## col12a1a, Collagen, type XII, alpha 1a in Danio rerio [X1WF98]

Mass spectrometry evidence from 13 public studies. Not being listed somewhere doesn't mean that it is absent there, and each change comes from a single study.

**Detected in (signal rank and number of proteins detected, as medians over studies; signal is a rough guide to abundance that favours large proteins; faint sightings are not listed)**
gastrointestinal tract — no. 25 of 1700 (1 study)
larval trunk — no. 74 of 5700 (1 study)
larva — no. 120 of 3700 (2 studies, 110 to 120)
embryo — no. 380 of 4600 (2 studies, 370 to 380)
testis — no. 340 of 1100 (1 study)
eye — no. 430 of 1700 (2 studies, 320 to 540)
atrium — no. 1800 of 5300 (1 study)
ventricle — no. 1800 of 5000 (1 study)
liver — no. 3200 of 5200 (1 study)

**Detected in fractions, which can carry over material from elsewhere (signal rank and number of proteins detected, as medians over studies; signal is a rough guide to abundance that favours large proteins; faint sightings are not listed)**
skeletal muscle, mitochondria — no. 270 of 1100 (1 study)

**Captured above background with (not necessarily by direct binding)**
ventricles of adult zebrafish hearts; fully decellularized vs native whole ventricles: quantified only in fully decellularized (n=3)